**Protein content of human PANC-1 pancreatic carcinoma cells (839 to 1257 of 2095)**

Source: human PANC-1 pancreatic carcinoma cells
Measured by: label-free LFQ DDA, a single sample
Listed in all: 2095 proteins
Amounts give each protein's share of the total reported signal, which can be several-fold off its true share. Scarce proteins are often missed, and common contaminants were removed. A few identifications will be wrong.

| Rank | Symbol | Description | Amount (ppm) |
| --- | --- | --- | --- |
| 839 | MCM5 | DNA replication licensing factor MCM5 | 130 |
| 840 | PSMD10 | 26S proteasome non-ATPase regulatory subunit 10 | 130 |
| 841 | MRPL12 |  | 130 |
| 842 | MYDGF | Myeloid-derived growth factor | 130 |
| 843 | ALDH18A1 | Delta-1-pyrroline-5-carboxylate synthase | 130 |
| 844 | RAB5C | Ras-related protein Rab-5C | 130 |
| 845 | SNX3 | Sorting nexin-3 | 130 |
| 846 | TARDBP | TAR DNA-binding protein 43 | 130 |
| 847 | FUBP3 | Far upstream element-binding protein 3 | 130 |
| 848 | COX17 | Cytochrome c oxidase copper chaperone | 130 |
| 849 | PSMB3 | Proteasome subunit beta type-3 | 130 |
| 850 | RBM25 | RNA-binding protein 25 | 130 |
| 851 | CYFIP1 | Cytoplasmic FMR1-interacting protein 1 | 130 |
| 852 | PAK4 | Serine/threonine-protein kinase PAK 4 | 130 |
| 853 | RPA1 | Replication protein A 70 kDa DNA-binding subunit | 130 |
| 854 | CD151 | CD151 antigen | 130 |
| 855 | EIF1 | Eukaryotic translation initiation factor 1 | 130 |
| 856 | DDX46 | Probable ATP-dependent RNA helicase DDX46 | 130 |
| 857 | SF1 | Splicing factor 1 | 130 |
| 858 | BCLAF1 | Bcl-2-associated transcription factor 1 | 130 |
| 859 | EHD4 | EH domain-containing protein 4 | 130 |
| 860 | NHERF1 | Na(+)/H(+) exchange regulatory cofactor NHE-RF1 | 120 |
| 861 | PPM1G | Protein phosphatase 1G | 120 |
| 862 | VPS29 | Vacuolar protein sorting-associated protein 29 | 120 |
| 863 | ATP5PB | ATP synthase peripheral stalk subunit b, mitochondrial | 120 |
| 864 | TJP1 | Tight junction protein 1 | 120 |
| 865 | SRM | Spermidine synthase | 120 |
| 866 | DNAJA2 | DnaJ homolog subfamily A member 2 | 120 |
| 867 | BCCIP | BRCA2 and CDKN1A-interacting protein | 120 |
| 868 | SARS1 | Serine--tRNA ligase, cytoplasmic | 120 |
| 869 | NIT2 | Omega-amidase NIT2 | 120 |
| 870 | SARS2 | Serine--tRNA ligase, mitochondrial | 120 |
| 871 | NAA15 | N-alpha-acetyltransferase 15, NatA auxiliary subunit | 120 |
| 872 | GLS | Glutaminase kidney isoform, mitochondrial | 120 |
| 873 | GLOD4 | Glyoxalase domain-containing protein 4 | 120 |
| 874 | NOP56 | Nucleolar protein 56 | 120 |
| 875 | INF2 | Inverted formin-2 | 120 |
| 876 | NANS | N-acetylneuraminate-9-phosphate synthase | 120 |
| 877 | GNE | Bifunctional UDP-N-acetylglucosamine 2-epimerase/N-acetylmannosamine kinase | 120 |
| 878 | CYC1 | Cytochrome c1, heme protein, mitochondrial | 120 |
| 879 | SAE1 | SUMO-activating enzyme subunit 1 | 120 |
| 880 | NUDT21 | Cleavage and polyadenylation specificity factor subunit 5 | 120 |
| 881 | DLAT | Dihydrolipoyllysine-residue acetyltransferase component of pyruvate dehydrogenase complex, mitochondrial | 120 |
| 882 | BAG2 | BAG family molecular chaperone regulator 2 | 120 |
| 883 | CRYZ | Quinone oxidoreductase | 120 |
| 884 | AGR2 | Anterior gradient protein 2 homolog | 120 |
| 885 | MT2A/MT1M/MT1G | Metallothionein-2 | 120 |
| 886 | DDAH1 | N(G),N(G)-dimethylarginine dimethylaminohydrolase 1 | 120 |
| 887 | PDAP1 | 28 kDa heat- and acid-stable phosphoprotein | 120 |
| 888 | ARPC4 | Actin-related protein 2/3 complex subunit 4 | 120 |
| 889 | PGAM5 | Serine/threonine-protein phosphatase PGAM5, mitochondrial | 120 |
| 890 | ESYT1 | Extended synaptotagmin-1 | 120 |
| 891 | CKAP5 | Cytoskeleton-associated protein 5 | 120 |
| 892 | ANP32E | Acidic leucine-rich nuclear phosphoprotein 32 family member E | 120 |
| 893 | LMAN2 | Vesicular integral-membrane protein VIP36 | 120 |
| 894 | AKR7A2 | Aflatoxin B1 aldehyde reductase member 2 | 120 |
| 895 | UBR4 | E3 ubiquitin-protein ligase UBR4 | 120 |
| 896 | SFXN1 | Sideroflexin-1 | 120 |
| 897 | ICAM1 | Intercellular adhesion molecule 1 | 120 |
| 898 | MAPK1 | Mitogen-activated protein kinase 1 | 120 |
| 899 | SEC13 | Protein SEC13 homolog | 120 |
| 900 | USP5 | Ubiquitin carboxyl-terminal hydrolase 5 | 120 |
| 901 | ACIN1 | Apoptotic chromatin condensation inducer in the nucleus | 120 |
| 902 | IMPA1 | Inositol monophosphatase 1 | 120 |
| 903 | THOP1 | Thimet oligopeptidase | 120 |
| 904 | CLINT1 | Clathrin interactor 1 | 120 |
| 905 | IDE | Insulin-degrading enzyme | 120 |
| 906 | STAU1 | Double-stranded RNA-binding protein Staufen homolog 1 | 120 |
| 907 | SERPINE1 | Plasminogen activator inhibitor 1 | 120 |
| 908 | SNRPA1 | U2 small nuclear ribonucleoprotein A' | 120 |
| 909 | HDAC1 | Histone deacetylase 1 | 120 |
| 910 | EFHD2 | EF-hand domain-containing protein D2 | 110 |
| 911 | IGF2BP1 | Insulin-like growth factor 2 mRNA-binding protein 1 | 110 |
| 912 | TXLNA | Alpha-taxilin | 110 |
| 913 | GNPDA1 | Glucosamine-6-phosphate deaminase 1 | 110 |
| 914 | SEC31A | Protein transport protein Sec31A | 110 |
| 915 | COX5A | Cytochrome c oxidase subunit 5A, mitochondrial | 110 |
| 916 | TPM2 | Tropomyosin beta chain | 110 |
| 917 | PDE5A | cGMP-specific 3',5'-cyclic phosphodiesterase | 110 |
| 918 | DNAJC8 | DnaJ homolog subfamily C member 8 | 110 |
| 919 | CES1 | Liver carboxylesterase 1 | 110 |
| 920 | UGP2 | UTP--glucose-1-phosphate uridylyltransferase | 110 |
| 921 | RRM2 | Ribonucleoside-diphosphate reductase subunit M2 | 110 |
| 922 | HNRNPUL1 | Heterogeneous nuclear ribonucleoprotein U-like protein 1 | 110 |
| 923 | HERC4 | Probable E3 ubiquitin-protein ligase HERC4 | 110 |
| 924 | IDH3A | Isocitrate dehydrogenase [NAD] subunit alpha, mitochondrial | 110 |
| 925 | BLVRA | Biliverdin reductase A | 110 |
| 926 | SERPINB1 | Leukocyte elastase inhibitor | 110 |
| 927 | CLTB | Clathrin light chain B | 110 |
| 928 | SNRNP40 | U5 small nuclear ribonucleoprotein 40 kDa protein | 110 |
| 929 | AIP | AH receptor-interacting protein | 110 |
| 930 | GSTM3 | Glutathione S-transferase Mu 3 | 110 |
| 931 | BLVRB | Flavin reductase (NADPH) | 110 |
| 932 | PNP | Purine nucleoside phosphorylase | 110 |
| 933 | COPE | Coatomer subunit epsilon | 110 |
| 934 | AP2A1 | AP-2 complex subunit alpha-1 | 110 |
| 935 | BAIAP2 | BAR/IMD domain-containing adapter protein 2 | 110 |
| 936 | AIMP2 | Aminoacyl tRNA synthase complex-interacting multifunctional protein 2 | 110 |
| 937 | CSNK2B | Casein kinase II subunit beta | 110 |
| 938 | SUMO1 | Small ubiquitin-related modifier 1 | 110 |
| 939 | CYB5B | Cytochrome b5 type B | 110 |
| 940 | PSMD7 | 26S proteasome non-ATPase regulatory subunit 7 | 110 |
| 941 | ABCC1 | Multidrug resistance-associated protein 1 | 110 |
| 942 | S100A13 | Protein S100-A13 | 110 |
| 943 | GNB2 | Guanine nucleotide-binding protein G(I)/G(S)/G(T) subunit beta-2 | 110 |
| 944 | TAF15 | TATA-binding protein-associated factor 2N | 110 |
| 945 | DENR | Density-regulated protein | 110 |
| 946 | DKC1 | H/ACA ribonucleoprotein complex subunit DKC1 | 110 |
| 947 | VASP | Vasodilator-stimulated phosphoprotein | 110 |
| 948 | FBLN1 | Fibulin-1 | 110 |
| 949 | ADSL | Adenylosuccinate lyase | 100 |
| 950 | DNPEP | Aspartyl aminopeptidase | 100 |
| 951 | METAP1 | Methionine aminopeptidase 1 | 100 |
| 952 | NPLOC4 | Nuclear protein localization protein 4 homolog | 100 |
| 953 | SEPTIN10 | Septin-10 | 100 |
| 954 | PPP6R3 | Serine/threonine-protein phosphatase 6 regulatory subunit 3 | 100 |
| 955 | PRDX2 | Peroxiredoxin-2 | 100 |
| 956 | GRB2 | Growth factor receptor-bound protein 2 | 100 |
| 957 | PDCD6 | Programmed cell death protein 6 | 100 |
| 958 | MTREX | Exosome RNA helicase MTR4 | 100 |
| 959 | XRN2 | 5'-3' exoribonuclease 2 | 100 |
| 960 | RRP12 | RRP12-like protein | 100 |
| 961 | GALNT2 | Polypeptide N-acetylgalactosaminyltransferase 2 | 100 |
| 962 | ACADM | Medium-chain specific acyl-CoA dehydrogenase, mitochondrial | 100 |
| 963 | CSTB | Cystatin-B | 100 |
| 964 | LRRC47 | Leucine-rich repeat-containing protein 47 | 100 |
| 965 | UBE2K | Ubiquitin-conjugating enzyme E2 K | 100 |
| 966 | SNRPD3 | Small nuclear ribonucleoprotein Sm D3 | 100 |
| 967 | PHPT1 | 14 kDa phosphohistidine phosphatase | 99 |
| 968 | METAP2 | Methionine aminopeptidase 2 | 99 |
| 969 | ATP6V1A | V-type proton ATPase catalytic subunit A | 99 |
| 970 | MYO1B | Unconventional myosin-Ib | 99 |
| 971 | ACP1 | Low molecular weight phosphotyrosine protein phosphatase | 99 |
| 972 | DDOST | Dolichyl-diphosphooligosaccharide--protein glycosyltransferase 48 kDa subunit | 98 |
| 973 | TMED10 | Transmembrane emp24 domain-containing protein 10 | 98 |
| 974 | CFL2 | Cofilin-2 | 98 |
| 975 | PLEKHG2 | Pleckstrin homology domain-containing family G member 2 | 98 |
| 976 | NT5E | 5'-nucleotidase | 98 |
| 977 | TP53BP1 | TP53-binding protein 1 | 98 |
| 978 | PAFAH1B3 | Platelet-activating factor acetylhydrolase IB subunit alpha1 | 98 |
| 979 | SMC1A | Structural maintenance of chromosomes protein 1A | 98 |
| 980 | UBE2I | SUMO-conjugating enzyme UBC9 | 97 |
| 981 | CTSA | Lysosomal protective protein | 97 |
| 982 | LAMP2 | Lysosome-associated membrane glycoprotein 2 | 97 |
| 983 | MAT2B | Methionine adenosyltransferase 2 subunit beta | 97 |
| 984 | PAFAH1B1 | Platelet-activating factor acetylhydrolase IB subunit beta | 97 |
| 985 | ISG15 | Ubiquitin-like protein ISG15 | 97 |
| 986 | LONP1 | Lon protease homolog, mitochondrial | 96 |
| 987 | BAG6 | Large proline-rich protein BAG6 | 96 |
| 988 | CIAPIN1 | Anamorsin | 96 |
| 989 | TOMM70 | Mitochondrial import receptor subunit TOM70 | 96 |
| 990 | OPA1 | Dynamin-like GTPase OPA1, mitochondrial | 96 |
| 991 | ACTL6A | Actin-like protein 6A | 96 |
| 992 | PHF6 | PHD finger protein 6 | 96 |
| 993 | GPRC5A | Retinoic acid-induced protein 3 | 96 |
| 994 | NAXE | NAD(P)H-hydrate epimerase | 95 |
| 995 | RHPN2 | Rhophilin-2 | 95 |
| 996 | CPSF6 | Cleavage and polyadenylation specificity factor subunit 6 | 95 |
| 997 | SEC24C | Protein transport protein Sec24C | 95 |
| 998 | FEN1 | Flap endonuclease 1 | 95 |
| 999 | BAIAP2L1 | BAR/IMD domain-containing adapter protein 2-like 1 | 95 |
| 1000 | ITPA | Inosine triphosphate pyrophosphatase | 95 |
| 1001 | NSF | Vesicle-fusing ATPase | 94 |
| 1002 | UCHL3 | Ubiquitin carboxyl-terminal hydrolase isozyme L3 | 94 |
| 1003 | COX6B1 | Cytochrome c oxidase subunit 6B1 | 94 |
| 1004 | PPIH | Peptidyl-prolyl cis-trans isomerase H | 93 |
| 1005 | RBM39 | RNA-binding protein 39 | 93 |
| 1006 | RBM4 | RNA-binding protein 4 | 93 |
| 1007 | TBCD | Tubulin-specific chaperone D | 93 |
| 1008 | SMC4 | Structural maintenance of chromosomes protein 4 | 93 |
| 1009 | TCOF1 | Treacle protein | 92 |
| 1010 | RPA3 | Replication protein A 14 kDa subunit | 92 |
| 1011 | DNAJB1 | DnaJ homolog subfamily B member 1 | 92 |
| 1012 | ERP44 | Endoplasmic reticulum resident protein 44 | 92 |
| 1013 | MCTS1 | Malignant T-cell-amplified sequence 1 | 92 |
| 1014 | NUP93 | Nuclear pore complex protein Nup93 | 92 |
| 1015 | KLC1 | Kinesin light chain 1 | 91 |
| 1016 | SNRPA | U1 small nuclear ribonucleoprotein A | 91 |
| 1017 | SGTA | Small glutamine-rich tetratricopeptide repeat-containing protein alpha | 91 |
| 1018 | NT5DC1 | 5'-nucleotidase domain-containing protein 1 | 91 |
| 1019 | CUL4B | Cullin-4B | 90 |
| 1020 | FARSA | Phenylalanine--tRNA ligase alpha subunit | 90 |
| 1021 | LMAN1 | Protein ERGIC-53 | 90 |
| 1022 | ALDH9A1 | 4-trimethylaminobutyraldehyde dehydrogenase | 90 |
| 1023 | ATL3 | Atlastin-3 | 90 |
| 1024 | RNF213 | E3 ubiquitin-protein ligase RNF213 | 89 |
| 1025 | LIMS1 | LIM and senescent cell antigen-like-containing domain protein 1 | 89 |
| 1026 | ME1 | NADP-dependent malic enzyme | 89 |
| 1027 | PYCR1 | Pyrroline-5-carboxylate reductase 1, mitochondrial | 89 |
| 1028 | EPS8L2 | Epidermal growth factor receptor kinase substrate 8-like protein 2 | 89 |
| 1029 | SAMD4B | Protein Smaug homolog 2 | 89 |
| 1030 | MAGOH | Protein mago nashi homolog | 88 |
| 1031 | CD2AP | CD2-associated protein | 88 |
| 1032 | PFDN1 | Prefoldin subunit 1 | 88 |
| 1033 | ADAR | Double-stranded RNA-specific adenosine deaminase | 88 |
| 1034 | MANF | Mesencephalic astrocyte-derived neurotrophic factor | 88 |
| 1035 | ATAD3A | ATPase family AAA domain-containing protein 3A | 87 |
| 1036 | CHCHD3 | MICOS complex subunit MIC19 | 87 |
| 1037 | RAB14 | Ras-related protein Rab-14 | 87 |
| 1038 | PRKAR2A | cAMP-dependent protein kinase type II-alpha regulatory subunit | 87 |
| 1039 | CBR1 | Carbonyl reductase [NADPH] 1 | 86 |
| 1040 | PFDN5 | Prefoldin subunit 5 | 86 |
| 1041 | SUCLG1 | Succinate--CoA ligase [ADP/GDP-forming] subunit alpha, mitochondrial | 86 |
| 1042 | KPNA6/KPNA5 | Importin subunit alpha-7 | 86 |
| 1043 | EDF1 | Endothelial differentiation-related factor 1 | 86 |
| 1044 | NUDCD1 | NudC domain-containing protein 1 | 86 |
| 1045 | UBA6 | Ubiquitin-like modifier-activating enzyme 6 | 85 |
| 1046 | LPP | Lipoma-preferred partner | 85 |
| 1047 | MAP2K2 | Dual specificity mitogen-activated protein kinase kinase 2 | 85 |
| 1048 | SRSF9 | Serine/arginine-rich splicing factor 9 | 85 |
| 1049 | RANBP2 | E3 SUMO-protein ligase RanBP2 | 84 |
| 1050 | SRPK1 | SRSF protein kinase 1 | 84 |
| 1051 | RELA | Transcription factor p65 | 84 |
| 1052 | BRIX1 | Ribosome biogenesis protein BRX1 homolog | 84 |
| 1053 | TTC1 | Tetratricopeptide repeat protein 1 | 84 |
| 1054 | IPO9 | Importin-9 | 83 |
| 1055 | HNRNPH2 | Heterogeneous nuclear ribonucleoprotein H2 | 83 |
| 1056 | ECI1 | Enoyl-CoA delta isomerase 1, mitochondrial | 83 |
| 1057 | ADSS2 | Adenylosuccinate synthetase isozyme 2 | 83 |
| 1058 | PSMD5 | 26S proteasome non-ATPase regulatory subunit 5 | 83 |
| 1059 | MYADM | Myeloid-associated differentiation marker | 83 |
| 1060 | MARCKSL1 | MARCKS-related protein | 83 |
| 1061 | SEC23IP | SEC23-interacting protein | 83 |
| 1062 | NEDD8 | Ubiquitin-like protein NEDD8 | 83 |
| 1063 | PPP1R7 | Protein phosphatase 1 regulatory subunit 7 | 83 |
| 1064 | RECQL | ATP-dependent DNA helicase Q1 | 82 |
| 1065 | PRKAR1A | cAMP-dependent protein kinase type I-alpha regulatory subunit | 82 |
| 1066 | PNPT1 | Polyribonucleotide nucleotidyltransferase 1, mitochondrial | 82 |
| 1067 | SCAMP3 | Secretory carrier-associated membrane protein 3 | 82 |
| 1068 | EDC4 | Enhancer of mRNA-decapping protein 4 | 82 |
| 1069 | UGGT1 | UDP-glucose:glycoprotein glucosyltransferase 1 | 82 |
| 1070 | HAT1 | Histone acetyltransferase type B catalytic subunit | 82 |
| 1071 | CPT1A | Carnitine O-palmitoyltransferase 1, liver isoform | 82 |
| 1072 | SRP72 | Signal recognition particle subunit SRP72 | 81 |
| 1073 | PPP1CB | Serine/threonine-protein phosphatase PP1-beta catalytic subunit | 81 |
| 1074 | PCYT1A | Choline-phosphate cytidylyltransferase A | 81 |
| 1075 | MRE11 | Double-strand break repair protein MRE11 | 81 |
| 1076 | CHCHD2/CHCHD2P9 | Coiled-coil-helix-coiled-coil-helix domain-containing protein 2 | 81 |
| 1077 | PPIL1 | Peptidyl-prolyl cis-trans isomerase-like 1 | 81 |
| 1078 | PNN | Pinin | 81 |
| 1079 | PSMD14 | 26S proteasome non-ATPase regulatory subunit 14 | 81 |
| 1080 | VPS26A | Vacuolar protein sorting-associated protein 26A | 81 |
| 1081 | TWF1 | Twinfilin-1 | 81 |
| 1082 | APEH | Acylamino-acid-releasing enzyme | 80 |
| 1083 | SNX6 | Sorting nexin-6 | 80 |
| 1084 | SUCLG2 | Succinate--CoA ligase [GDP-forming] subunit beta, mitochondrial | 80 |
| 1085 | TRA2B | Transformer-2 protein homolog beta | 80 |
| 1086 | PCNP | PEST proteolytic signal-containing nuclear protein | 80 |
| 1087 | PLOD1 | Procollagen-lysine,2-oxoglutarate 5-dioxygenase 1 | 80 |
| 1088 | TNFAIP2 | Tumor necrosis factor alpha-induced protein 2 | 80 |
| 1089 | GFUS | GDP-L-fucose synthase | 80 |
| 1090 | UQCRB | Cytochrome b-c1 complex subunit 7 | 79 |
| 1091 | GPS1 | COP9 signalosome complex subunit 1 | 79 |
| 1092 | LARP1 | La-related protein 1 | 79 |
| 1093 | RPA2 | Replication protein A 32 kDa subunit | 79 |
| 1094 | NPC2 | NPC intracellular cholesterol transporter 2 | 79 |
| 1095 | EHD2 | EH domain-containing protein 2 | 78 |
| 1096 | HSPA4L | Heat shock 70 kDa protein 4L | 78 |
| 1097 | HK1 | Hexokinase-1 | 78 |
| 1098 | CPNE1 | Copine-1 | 78 |
| 1099 | PDXK | Pyridoxal kinase | 78 |
| 1100 | AGPS | Alkyldihydroxyacetonephosphate synthase, peroxisomal | 77 |
| 1101 | FAH | Fumarylacetoacetase | 77 |
| 1102 | API5 | Apoptosis inhibitor 5 | 77 |
| 1103 | DNAJC9 | DnaJ homolog subfamily C member 9 | 77 |
| 1104 | BZW2 | eIF5-mimic protein 1 | 77 |
| 1105 | EIF4E | Eukaryotic translation initiation factor 4E | 77 |
| 1106 | TWF2 | Twinfilin-2 | 77 |
| 1107 | STAM | Signal transducing adapter molecule 1 | 77 |
| 1108 | MYBBP1A | Myb-binding protein 1A | 77 |
| 1109 | ERO1A | ERO1-like protein alpha | 76 |
| 1110 | HTATIP2 | Protein HTATIP2 | 76 |
| 1111 | LGALS3BP | Galectin-3-binding protein | 76 |
| 1112 | NAA50 | N-alpha-acetyltransferase 50 | 75 |
| 1113 | BTF3L4 | Transcription factor BTF3 homolog 4 | 75 |
| 1114 | PICALM | Phosphatidylinositol-binding clathrin assembly protein | 75 |
| 1115 | PPME1 | Protein phosphatase methylesterase 1 | 75 |
| 1116 | PRPF6 | Pre-mRNA-processing factor 6 | 75 |
| 1117 | PPA2 | Inorganic pyrophosphatase 2, mitochondrial | 75 |
| 1118 | VTA1 | Vacuolar protein sorting-associated protein VTA1 homolog | 75 |
| 1119 | HEXB | Beta-hexosaminidase subunit beta | 75 |
| 1120 | AP2M1 | AP-2 complex subunit mu | 75 |
| 1121 | PGLS | 6-phosphogluconolactonase | 75 |
| 1122 | MCCC2 | Methylcrotonoyl-CoA carboxylase beta chain, mitochondrial | 74 |
| 1123 | SRP68 | Signal recognition particle subunit SRP68 | 74 |
| 1124 | PPL | Periplakin | 74 |
| 1125 | PYCARD | Apoptosis-associated speck-like protein containing a CARD | 74 |
| 1126 | DNM2 | Dynamin-2 | 74 |
| 1127 | SMARCC2 | SWI/SNF complex subunit SMARCC2 | 74 |
| 1128 | CYRIB | CYFIP-related Rac1 interactor B | 74 |
| 1129 | SLC25A1 | Tricarboxylate transport protein, mitochondrial | 74 |
| 1130 | UMPS | Uridine 5'-monophosphate synthase | 74 |
| 1131 | PSMD8 | 26S proteasome non-ATPase regulatory subunit 8 | 73 |
| 1132 | SEC23A | Protein transport protein Sec23A | 73 |
| 1133 | STK24 | Serine/threonine-protein kinase 24 | 73 |
| 1134 | RBM8A | RNA-binding protein 8A | 73 |
| 1135 | SART3 | Spliceosome associated factor 3, U4/U6 recycling protein | 73 |
| 1136 | USP7 | Ubiquitin carboxyl-terminal hydrolase 7 | 73 |
| 1137 | TPP1 | Tripeptidyl-peptidase 1 | 73 |
| 1138 | NAA10 | N-alpha-acetyltransferase 10 | 72 |
| 1139 | SYPL1 | Synaptophysin-like protein 1 | 72 |
| 1140 | ACO1 | Cytoplasmic aconitate hydratase | 72 |
| 1141 | SMU1 | WD40 repeat-containing protein SMU1 | 72 |
| 1142 | NUP155 | Nuclear pore complex protein Nup155 | 72 |
| 1143 | SNX12 | Sorting nexin-12 | 72 |
| 1144 | NDUFS1 | NADH-ubiquinone oxidoreductase 75 kDa subunit, mitochondrial | 72 |
| 1145 | KPNA3 | Importin subunit alpha-4 | 71 |
| 1146 | ATXN10 | Ataxin-10 | 71 |
| 1147 | TM9SF3 | Transmembrane 9 superfamily member 3 | 71 |
| 1148 | LYPLA1 | Acyl-protein thioesterase 1 | 71 |
| 1149 | DCTPP1 | dCTP pyrophosphatase 1 | 71 |
| 1150 | CZIB | CXXC motif containing zinc binding protein | 71 |
| 1151 | GALE | UDP-glucose 4-epimerase | 70 |
| 1152 | SMC3 | Structural maintenance of chromosomes protein 3 | 70 |
| 1153 | AK1 | Adenylate kinase isoenzyme 1 | 70 |
| 1154 | NOMO2/NOMO3 | BOS complex subunit NOMO2 | 70 |
| 1155 | FLII | Protein flightless-1 homolog | 70 |
| 1156 | TIAL1 | Nucleolysin TIAR | 70 |
| 1157 | TMED9 | Transmembrane emp24 domain-containing protein 9 | 69 |
| 1158 | FTH1 | Ferritin heavy chain | 69 |
| 1159 | MAP1B | Microtubule-associated protein 1B | 69 |
| 1160 | DYNC1LI1 | Cytoplasmic dynein 1 light intermediate chain 1 | 69 |
| 1161 | JUP | Junction plakoglobin | 69 |
| 1162 | SF3B5 | Splicing factor 3B subunit 5 | 69 |
| 1163 | ZNRD2 | Protein ZNRD2 | 69 |
| 1164 | PRKCA | Protein kinase C alpha type | 69 |
| 1165 | HCFC1 | Host cell factor 1 | 69 |
| 1166 | OGA | Protein O-GlcNAcase | 68 |
| 1167 | SLC12A7 | Solute carrier family 12 member 7 | 68 |
| 1168 | NCKAP1 | Nck-associated protein 1 | 68 |
| 1169 | PSMD9 | 26S proteasome non-ATPase regulatory subunit 9 | 68 |
| 1170 | MT-CO2 | Cytochrome c oxidase subunit 2 | 67 |
| 1171 | PDLIM7 | PDZ and LIM domain protein 7 | 67 |
| 1172 | DYNLRB1/DYNLRB2 | Dynein light chain roadblock-type 1 | 67 |
| 1173 | NDUFA5 | NADH dehydrogenase [ubiquinone] 1 alpha subcomplex subunit 5 | 67 |
| 1174 | TPX2 | Targeting protein for Xklp2 | 67 |
| 1175 | PPIF | Peptidyl-prolyl cis-trans isomerase F, mitochondrial | 67 |
| 1176 | COX6A1 | Cytochrome c oxidase subunit 6A1, mitochondrial | 66 |
| 1177 | PIR | Pirin | 66 |
| 1178 | NUP98 | Nuclear pore complex protein Nup98-Nup96 | 66 |
| 1179 | DKK1 | Dickkopf-related protein 1 | 66 |
| 1180 | TIMM9 | Mitochondrial import inner membrane translocase subunit Tim9 | 66 |
| 1181 | GYG1 | Glycogenin-1 | 66 |
| 1182 | AASDHPPT | L-aminoadipate-semialdehyde dehydrogenase-phosphopantetheinyl transferase | 66 |
| 1183 | TCERG1 | Transcription elongation regulator 1 | 66 |
| 1184 | FKBP2 | Peptidyl-prolyl cis-trans isomerase FKBP2 | 66 |
| 1185 | UCHL5 | Ubiquitin carboxyl-terminal hydrolase isozyme L5 | 65 |
| 1186 | SMC2 | Structural maintenance of chromosomes protein 2 | 65 |
| 1187 | SNX2 | Sorting nexin-2 | 65 |
| 1188 | YAP1 | Transcriptional coactivator YAP1 | 65 |
| 1189 | PPT1 | Palmitoyl-protein thioesterase 1 | 65 |
| 1190 | CA8 | Carbonic anhydrase-related protein | 65 |
| 1191 | CYCS | Cytochrome c | 65 |
| 1192 | CRK | Adapter molecule crk | 65 |
| 1193 | GNAS | Guanine nucleotide-binding protein G(s) subunit alpha isoforms short | 64 |
| 1194 | SH3KBP1 | SH3 domain-containing kinase-binding protein 1 | 64 |
| 1195 | WDR77 | Methylosome protein WDR77 | 64 |
| 1196 | NMES1 | Normal mucosa of esophagus-specific gene 1 protein | 64 |
| 1197 | ABCF2 | ATP-binding cassette sub-family F member 2 | 64 |
| 1198 | PACSIN2 | Protein kinase C and casein kinase substrate in neurons protein 2 | 64 |
| 1199 | GCLM | Glutamate--cysteine ligase regulatory subunit | 64 |
| 1200 | MRTFB | Myocardin-related transcription factor B | 63 |
| 1201 | SPR | Sepiapterin reductase | 63 |
| 1202 | DRG1 | Developmentally-regulated GTP-binding protein 1 | 63 |
| 1203 | SRSF11 | Serine/arginine-rich splicing factor 11 | 63 |
| 1204 | MYG1 | MYG1 exonuclease | 63 |
| 1205 | SDHB | Succinate dehydrogenase [ubiquinone] iron-sulfur subunit, mitochondrial | 63 |
| 1206 | TIPRL | TIP41-like protein | 63 |
| 1207 | RRM1 | Ribonucleoside-diphosphate reductase large subunit | 63 |
| 1208 | COPS3 | COP9 signalosome complex subunit 3 | 63 |
| 1209 | ILK | Scaffold protein ILK | 62 |
| 1210 | ABHD14B | Putative protein-lysine deacylase ABHD14B | 62 |
| 1211 | CNPY2 | Protein canopy homolog 2 | 62 |
| 1212 | KIF23 | Kinesin-like protein KIF23 | 62 |
| 1213 | PPAT | Amidophosphoribosyltransferase | 62 |
| 1214 | PITRM1 | Presequence protease, mitochondrial | 62 |
| 1215 | PABPN1/BCL2L2 | Polyadenylate-binding protein 2 | 62 |
| 1216 | TOMM22 | Mitochondrial import receptor subunit TOM22 homolog | 61 |
| 1217 | TIMM44 | Mitochondrial import inner membrane translocase subunit TIM44 | 61 |
| 1218 | CAVIN3 | Caveolae-associated protein 3 | 61 |
| 1219 | ALDOC | Fructose-bisphosphate aldolase C | 61 |
| 1220 | DDX42 | ATP-dependent RNA helicase DDX42 | 61 |
| 1221 | TM9SF4 | Transmembrane 9 superfamily member 4 | 61 |
| 1222 | TECR | Very-long-chain enoyl-CoA reductase | 61 |
| 1223 | MIX23 | Protein MIX23 | 61 |
| 1224 | TOP1 | DNA topoisomerase 1 | 61 |
| 1225 | U2SURP | U2 snRNP-associated SURP motif-containing protein | 61 |
| 1226 | CTBP1 | C-terminal-binding protein 1 | 60 |
| 1227 | IRF2BP2 | Interferon regulatory factor 2-binding protein 2 | 60 |
| 1228 | PYCR2 | Pyrroline-5-carboxylate reductase 2 | 60 |
| 1229 | GNS | N-acetylglucosamine-6-sulfatase | 60 |
| 1230 | TRIM47 | E3 ubiquitin-protein ligase TRIM47 | 60 |
| 1231 | VAMP2 | Vesicle-associated membrane protein 2 | 60 |
| 1232 | SUGP2 | SURP and G-patch domain-containing protein 2 | 60 |
| 1233 | HSPBP1 | Hsp70-binding protein 1 | 60 |
| 1234 | RAE1 | mRNA export factor RAE1 | 60 |
| 1235 | VPS4B | Vacuolar protein sorting-associated protein 4B | 59 |
| 1236 | EEA1 | Early endosome antigen 1 | 59 |
| 1237 | SH3BGRL | Adapter SH3BGRL | 59 |
| 1238 | NDUFS3 | NADH dehydrogenase [ubiquinone] iron-sulfur protein 3, mitochondrial | 59 |
| 1239 | WDR12 | Ribosome biogenesis protein WDR12 | 59 |
| 1240 | TJP2 | Tight junction protein 2 | 59 |
| 1241 | SNX1 | Sorting nexin-1 | 59 |
| 1242 | SRRM1 | Serine/arginine repetitive matrix protein 1 | 58 |
| 1243 | LSM8 | U6 snRNA-associated Sm-like protein LSm8 | 58 |
| 1244 | GOLGA3 | Golgin subfamily A member 3 | 58 |
| 1245 | ERAP1 | Endoplasmic reticulum aminopeptidase 1 | 58 |
| 1246 | MRTO4 | mRNA turnover protein 4 homolog | 58 |
| 1247 | NUCB1 | Nucleobindin-1 | 58 |
| 1248 | DBI | Acyl-CoA-binding protein | 58 |
| 1249 | EIF2AK2 | Interferon-induced, double-stranded RNA-activated protein kinase | 57 |
| 1250 | CTSZ | Cathepsin Z | 57 |
| 1251 | MTHFD1L | Monofunctional C1-tetrahydrofolate synthase, mitochondrial | 57 |
| 1252 | FKBP10 | Peptidyl-prolyl cis-trans isomerase FKBP10 | 57 |
| 1253 | SDCBP | Syntenin-1 | 57 |
| 1254 | NMT1 | Glycylpeptide N-tetradecanoyltransferase 1 | 57 |
| 1255 | SORD | Sorbitol dehydrogenase | 57 |
| 1256 | RTRAF | RNA transcription, translation and transport factor protein | 57 |
| 1257 | NUP153 | Nuclear pore complex protein Nup153 | 57 |